## Caenorhabditis elegans RNA helicase (CELE_Y54G11A.3)

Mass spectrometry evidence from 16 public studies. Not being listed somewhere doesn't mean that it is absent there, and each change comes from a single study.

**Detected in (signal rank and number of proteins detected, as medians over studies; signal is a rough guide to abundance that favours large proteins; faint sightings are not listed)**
whole animal	rank 2200 of 5000 (3 studies, 2000 to 3300)
gonad	rank 1700 of 2500 (1 study)
young adult	rank 2400 of 5200 (2 studies, 1900 to 2900)
whole body	rank 2700 of 5100 (4 studies, 2300 to 3200)
whole organism	rank 3000 of 4800 (4 studies, 2600 to 3200)

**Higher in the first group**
adult day 10 vs adult day 5 — single whole adult Caenorhabditis elegans worms — 2.1-fold (n=10)
day 15 vs day 1 of adulthood, wild type — whole adult C. elegans worms — 2.1-fold (n=4)

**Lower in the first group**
ufd-3 mutant vs wild type — whole Caenorhabditis elegans worms — 1.6-fold (n=3)

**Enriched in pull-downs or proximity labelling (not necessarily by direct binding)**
TurboID::PRG-1 pull-down vs TurboID::PIE-1 3'UTR control — TurboID proximity-labelling pull-downs from adult Caenorhabditis elegans — 3.9-fold (n=3)

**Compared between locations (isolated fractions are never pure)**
gonad vs intestine, tissue pooled from five worms — Caenorhabditis elegans — quantified only in gonad, 5 worms (n=4)